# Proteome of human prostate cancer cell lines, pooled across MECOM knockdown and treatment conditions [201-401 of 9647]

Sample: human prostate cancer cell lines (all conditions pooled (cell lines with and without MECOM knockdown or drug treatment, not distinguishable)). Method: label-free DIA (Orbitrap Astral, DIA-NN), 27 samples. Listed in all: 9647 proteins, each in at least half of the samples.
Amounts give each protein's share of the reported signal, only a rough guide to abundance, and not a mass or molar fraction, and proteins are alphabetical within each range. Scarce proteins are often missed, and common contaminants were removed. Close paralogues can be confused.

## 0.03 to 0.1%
* ABRACL, Costars family protein ABRACL
* ACAT1, Acetyl-CoA acetyltransferase, mitochondrial
* ACLY, ATP-citrate synthase
* AGR2, Anterior gradient protein 2 homolog
* AHCY, Adenosylhomocysteinase
* AK2, Adenylate kinase 2, mitochondrial
* ANP32B, Acidic leucine-rich nuclear phosphoprotein 32 family member B
* ANP32E, Acidic leucine-rich nuclear phosphoprotein 32 family member E
* ANXA5, Annexin A5
* APEX1, DNA repair nuclease/redox regulator APEX1
* APRT, Adenine phosphoribosyltransferase
* ARF1, ADP-ribosylation factor 1
* ARHGDIA, Rho GDP-dissociation inhibitor 1
* ARPC4, Actin-related protein 2/3 complex subunit 4
* ATIC, Bifunctional purine biosynthesis protein ATIC
* ATP1A1, Sodium/potassium-transporting ATPase subunit alpha-1
* ATP1B1, Sodium/potassium-transporting ATPase subunit beta-1
* ATP5MF, ATP synthase F(0) complex subunit f, mitochondrial
* ATP5PO, ATP synthase peripheral stalk subunit OSCP, mitochondrial
* C1QBP, Complement component 1 Q subcomponent-binding protein, mitochondrial
* CACYBP, Calcyclin-binding protein
* CANX, Calnexin
* CAPRIN1, Caprin-1
* CAPZA1, F-actin-capping protein subunit alpha-1
* CCT2, T-complex protein 1 subunit beta
* CCT5, T-complex protein 1 subunit epsilon
* CCT7, T-complex protein 1 subunit eta
* CLIC1, Chloride intracellular channel protein 1
* CLTC, Clathrin heavy chain 1
* CNDP2, Cytosolic non-specific dipeptidase
* COX5A, Cytochrome c oxidase subunit 5A, mitochondrial
* CSE1L, Exportin-2
* CYC1, Cytochrome c1, heme protein, mitochondrial
* CYCS, Cytochrome c
* DDOST, Dolichyl-diphosphooligosaccharide--protein glycosyltransferase 48 kDa subunit
* DDX21, Nucleolar RNA helicase 2
* DDX3X, ATP-dependent RNA helicase DDX3X
* DHX9, ATP-dependent RNA helicase A
* DSTN, Destrin
* DUT, Deoxyuridine 5'-triphosphate nucleotidohydrolase, mitochondrial
* ECH1, Delta(3,5)-Delta(2,4)-dienoyl-CoA isomerase, mitochondrial
* ECHS1, Enoyl-CoA hydratase, mitochondrial
* EIF3A, Eukaryotic translation initiation factor 3 subunit A
* EIF4B, Eukaryotic translation initiation factor 4B
* EIF4H, Eukaryotic translation initiation factor 4H
* EIF6, Eukaryotic translation initiation factor 6
* EPHX1, Epoxide hydrolase 1
* EPRS1, Bifunctional glutamate/proline--tRNA ligase
* ETFA, Electron transfer flavoprotein subunit alpha, mitochondrial
* ETFB, Electron transfer flavoprotein subunit beta
* FAM83D, Protein FAM83D
* FASN, Fatty acid synthase
* FBL, rRNA 2'-O-methyltransferase fibrillarin
* FDPS, Farnesyl pyrophosphate synthase
* FEN1, Flap endonuclease 1
* FH, Fumarate hydratase, mitochondrial
* FKBP4, Peptidyl-prolyl cis-trans isomerase FKBP4
* FLNA, Filamin-A
* FUBP1, Far upstream element-binding protein 1
* G3BP1, Ras GTPase-activating protein-binding protein 1
* GCN1, Stalled ribosome sensor GCN1
* GDI2, Rab GDP dissociation inhibitor beta
* GLO1, Lactoylglutathione lyase
* GNAI2, Guanine nucleotide-binding protein G(i) subunit alpha-2
* GOT1, Aspartate aminotransferase, cytoplasmic
* GOT2, Aspartate aminotransferase, mitochondrial
* GSR, Glutathione reductase, mitochondrial
* H1-0, Histone H1.0
* HADH, Hydroxyacyl-coenzyme A dehydrogenase, mitochondrial
* HADHA, Trifunctional enzyme subunit alpha, mitochondrial
* HDAC1, Histone deacetylase 1
* HDGF, Hepatoma-derived growth factor
* HINT1, Adenosine 5'-monophosphoramidase HINT1
* HNRNPA0, Heterogeneous nuclear ribonucleoprotein A0
* HNRNPDL, Heterogeneous nuclear ribonucleoprotein D-like
* HNRNPH1, Heterogeneous nuclear ribonucleoprotein H
* HNRNPL, Heterogeneous nuclear ribonucleoprotein L
* HSD17B10, 3-hydroxyacyl-CoA dehydrogenase type-2
* HYOU1, Hypoxia up-regulated protein 1
* IDH1, Isocitrate dehydrogenase [NADP] cytoplasmic
* IDH2, Isocitrate dehydrogenase [NADP], mitochondrial
* ILF2, Interleukin enhancer-binding factor 2
* IMPDH2, Inosine-5'-monophosphate dehydrogenase 2
* KHDRBS1, KH domain-containing, RNA-binding, signal transduction-associated protein 1
* KHSRP, Far upstream element-binding protein 2
* KPNB1, Importin subunit beta-1
* KRT18, Keratin, type I cytoskeletal 18
* KRT19, Keratin, type I cytoskeletal 19
* LMNB1, Lamin-B1
* LRRC59, Leucine-rich repeat-containing protein 59
* MAGEA1, Melanoma-associated antigen 1
* MAGEA4, Melanoma-associated antigen 4
* MAGOH, Protein mago nashi homolog
* MATR3, Matrin-3
* MT-CO2, Cytochrome c oxidase subunit 2
* MTHFD1, C-1-tetrahydrofolate synthase, cytoplasmic
* MYH9, Myosin-9
* MYL12B/MYL12A, Myosin regulatory light chain 12B
* MYL6, Myosin light polypeptide 6
* NACA, Nascent polypeptide-associated complex subunit alpha, muscle-specific form
* NANS, N-acetylneuraminate-9-phosphate synthase
* NAP1L4, Nucleosome assembly protein 1-like 4
* NARS1, Asparagine--tRNA ligase, cytoplasmic
* NASP, Nuclear autoantigenic sperm protein
* NAXE, NAD(P)H-hydrate epimerase
* NEDD8, Ubiquitin-like protein NEDD8
* NME1, Nucleoside diphosphate kinase A
* NUCKS1, Nuclear ubiquitous casein and cyclin-dependent kinase substrate 1
* PA2G4, Proliferation-associated protein 2G4
* PAFAH1B2, Platelet-activating factor acetylhydrolase IB subunit alpha2
* PAICS, Bifunctional phosphoribosylaminoimidazole carboxylase/phosphoribosylaminoimidazole succinocarboxamide synthetase
* PCBD1, Pterin-4-alpha-carbinolamine dehydratase
* PGD, 6-phosphogluconate dehydrogenase, decarboxylating
* PGRMC1, Membrane-associated progesterone receptor component 1
* POLD1, DNA polymerase delta catalytic subunit
* PPA2, Inorganic pyrophosphatase 2, mitochondrial
* PPP2CB, Serine/threonine-protein phosphatase 2A catalytic subunit beta isoform
* PPP2R1A, Serine/threonine-protein phosphatase 2A 65 kDa regulatory subunit A alpha isoform
* PRDX5, Peroxiredoxin-5, mitochondrial
* PRKCSH, Glucosidase 2 subunit beta
* PRKDC, DNA-dependent protein kinase catalytic subunit
* PSMA1, Proteasome subunit alpha type-1
* PSMA7, Proteasome subunit alpha type-7
* PSMC1, 26S proteasome regulatory subunit 4
* PSMD2, 26S proteasome non-ATPase regulatory subunit 2
* PSME1, Proteasome activator complex subunit 1
* PTGES3, Prostaglandin E synthase 3
* RAB10, Ras-related protein Rab-10
* RAB11A, Ras-related protein Rab-11A
* RAB7A, Ras-related protein Rab-7a
* RAC1, Ras-related C3 botulinum toxin substrate 1
* RANBP1, Ran-specific GTPase-activating protein
* RAP1A, Ras-related protein Rap-1A
* RBBP7, Histone-binding protein RBBP7
* RCC1, Regulator of chromosome condensation
* RDX, Radixin
* RHOA, Transforming protein RhoA
* RPL10, Large ribosomal subunit protein uL16
* RPL18A, Large ribosomal subunit protein eL20
* RPL22, Large ribosomal subunit protein eL22
* RPL22L1, Ribosomal protein eL22-like
* RPL28, Large ribosomal subunit protein eL28
* RPL30, Large ribosomal subunit protein eL30
* RPL32, Large ribosomal subunit protein eL32
* RPL39, Large ribosomal subunit protein eL39
* RPL9, Large ribosomal subunit protein uL6
* RPLP0, Large ribosomal subunit protein uL10
* RPN1, Dolichyl-diphosphooligosaccharide--protein glycosyltransferase subunit 1
* RPS11, Small ribosomal subunit protein uS17
* RPS12, Small ribosomal subunit protein eS12
* RPS15, Small ribosomal subunit protein uS19
* RPS17, Small ribosomal subunit protein eS17
* RPS21, Small ribosomal subunit protein eS21
* RPS23, Small ribosomal subunit protein uS12
* RPS24, Small ribosomal subunit protein eS24
* RPS27, Small ribosomal subunit protein eS27
* RPS5, Small ribosomal subunit protein uS7
* RUVBL1, RuvB-like 1
* SAR1A, Small COPII coat GTPase SAR1A
* SELENBP1, Methanethiol oxidase
* SF3B2, Splicing factor 3B subunit 2
* SLC25A11, Mitochondrial 2-oxoglutarate/malate carrier protein
* SLC3A2, Amino acid transporter heavy chain SLC3A2
* SND1, Staphylococcal nuclease domain-containing protein 1
* SNRNP70, U1 small nuclear ribonucleoprotein 70 kDa
* SNRPB, Small nuclear ribonucleoprotein-associated proteins B and B'
* SNRPD1, Small nuclear ribonucleoprotein Sm D1
* SNRPD2, Small nuclear ribonucleoprotein Sm D2
* SNRPD3, Small nuclear ribonucleoprotein Sm D3
* SNRPE, Small nuclear ribonucleoprotein E
* SNRPG, Small nuclear ribonucleoprotein G
* SOD1, Superoxide dismutase [Cu-Zn]
* SRP14, Signal recognition particle 14 kDa protein
* SRP9, Signal recognition particle 9 kDa protein
* SRSF9, Serine/arginine-rich splicing factor 9
* SSBP1, Single-stranded DNA-binding protein, mitochondrial
* SSR4, Translocon-associated protein subunit delta
* ST13, Hsc70-interacting protein
* SYNCRIP, Heterogeneous nuclear ribonucleoprotein Q
* TAF15, TATA-binding protein-associated factor 2N
* TAGLN2, Transgelin-2
* TALDO1, Transaldolase
* TBCA, Tubulin-specific chaperone A
* TCP1, T-complex protein 1 subunit alpha
* TFRC, Transferrin receptor protein 1
* TKT, Transketolase
* TMED10, Transmembrane emp24 domain-containing protein 10
* TMSB10, Thymosin beta-10
* TOP1, DNA topoisomerase 1
* TPM4, Tropomyosin alpha-4 chain
* TXN, Thioredoxin
* TXNDC17, Thioredoxin domain-containing protein 17
* U2AF1, Splicing factor U2AF 35 kDa subunit
* UBA1, Ubiquitin-like modifier-activating enzyme 1
* UBE2I, SUMO-conjugating enzyme UBC9
* UBE2N, Ubiquitin-conjugating enzyme E2 N
* UGDH, UDP-glucose 6-dehydrogenase
* VDAC1, Non-selective voltage-gated ion channel VDAC1
* YES1, Tyrosine-protein kinase Yes
* YWHAG, 14-3-3 protein gamma
* YWHAQ, 14-3-3 protein theta